== Depleted plasma proteome of 3-month-old wild-type littermate mice from an APP/PS1 (PSAPP) cohort ==

Plasma was taken from 3-month-old male wild-type mice that served as littermate controls for PSAPP mice. PSAPP mice carry mutant human amyloid precursor protein and presenilin-1 transgenes and develop amyloid plaques with age. Albumin and hemoglobin were partly removed by methanol precipitation and selective resuspension in hexafluoroisopropanol before isobaric tag labelling.

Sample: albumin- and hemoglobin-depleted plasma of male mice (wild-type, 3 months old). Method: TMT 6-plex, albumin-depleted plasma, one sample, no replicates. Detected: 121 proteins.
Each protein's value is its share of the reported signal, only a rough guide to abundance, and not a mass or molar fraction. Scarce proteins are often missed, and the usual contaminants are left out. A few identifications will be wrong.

Alb: 17%; Serpina1d: 13%; Apoa1: 9.5%; Hpx: 6.2%; Tf: 4.5%; Hbbt1: 4%; Pzp: 3.7%; Mug1: 3.3%; Serpina1e: 3.1%; Hba: 3%.
Kng1: 2.9%; Serpina3k: 2.7%; Serpinc1: 2.7%; Ces1c: 1.9%; Hp: 1.8%; Ahsg: 1.7%; Gc: 1.6%; Ttr: 1.6%; Apoa4: 1.5%; Serpina1a: 1.4%.
Orm1: 1.4%; Apoc1: 1%; Clu: 0.85%; Serpinf2: 0.78%; Ighm: 0.71%; Ighg2c: 0.69%; Itih4: 0.61%; Igkc: 0.55%; Serpina1b: 0.55%; Serping1: 0.45%.
Serpina6: 0.41%; Ig heavy chain V region AC38 205.12 (P06330): 0.35%; Ighv1-82: 0.33%; H2-Q10: 0.33%; Afm: 0.3%; Apoa2: 0.25%; Ighg1: 0.24%; Fetub: 0.23%; Ighg2b: 0.2%; Cfi: 0.17%.
Hrg: 0.16%; Vtn: 0.15%; Ig kappa chain V-V region HP R16.7 (P01644): 0.13%; Fn1: 0.13%; Cpn2: 0.11%; Serpina3n: 0.11%; F2: 0.1%; Lum: 0.093%; Apoh: 0.085%; Fga: 0.084%.
C4bpa: 0.079%; C9: 0.079%; Serpind1: 0.071%; Azgp1: 0.07%; Plg: 0.063%; Igkv4-59: 0.058%; Il1rap: 0.058%; Apoc3: 0.058%; Cfd: 0.052%; Ig gamma-3 chain C region (P03987): 0.05%.
Pon1: 0.04%; Ces1b: 0.039%; Igkv5-39: 0.038%; Saa4: 0.038%; Rbp4: 0.036%; Egfr: 0.036%; Ighv1-76: 0.034%; Serpina3m: 0.033%; B2m: 0.029%; Igha: 0.022%.
Ighv1-22: 0.022%; Cfh: 0.018%; Fgg: 0.018%; Serpina7: 0.018%; Igkv1-99: 0.018%; Apoc4: 0.017%; Mup10: 0.015%; Klkb1: 0.015%; Lrg1: 0.014%; Gm20547: 0.014%.
Fgb: 0.012%; Ighv6-3: 0.012%; Pltp: 0.011%; Igkv8-27: 0.01%; AI182371: 0.0092%; Masp2: 0.0086%; Cd5l: 0.0085%; C4b: 0.0066%; Ig heavy chain V region 6.96 (P18528): 0.0062%; Inhca: 0.0059%.
Orm2: 0.0058%; Lifr: 0.0057%; C3: 0.0055%; C7: 0.0053%; Apod: 0.005%; F12: 0.005%; Igkv8-28: 0.0045%; Kng2: 0.0044%; Gpx3: 0.0039%; Ig kappa chain V-III region 50S10.1 (P03977): 0.0037%.
Ig kappa chain V-III region PC 3741/TEPC 111 (P01660): 0.0035%; Serpina10: 0.0032%; Ca1: 0.0032%; Cp: 0.003%; Ecm1: 0.0028%; Pglyrp2: 0.0028%; H2-L: 0.0027%; Igkv4-63: 0.0024%; Igkv1-135: 0.0023%; Lcat: 0.0023%.
Igkv9-124: 0.0021%; Igkv4-58: 0.0021%; Agt: 0.002%; Crp: 0.002%; Gpld1: 0.0019%; Igkv3-7: 0.0016%; Ighv14-2: 0.0012%; Ighv1-72: 0.0012%; F13b: 0.0011%; Selenop: 0.001%.
Ighv5-4: 0.00075%.

The list is dominated by liver-derived secreted proteins: albumin, the alpha-1-antitrypsin family, apolipoprotein A-I, hemopexin and transferrin, together with the protease inhibitors pregnancy zone protein and murinoglobulin-1. Beta- and alpha-globin remain among the top ten, which reflects the partial nature of the solvent depletion and possibly some hemolysis.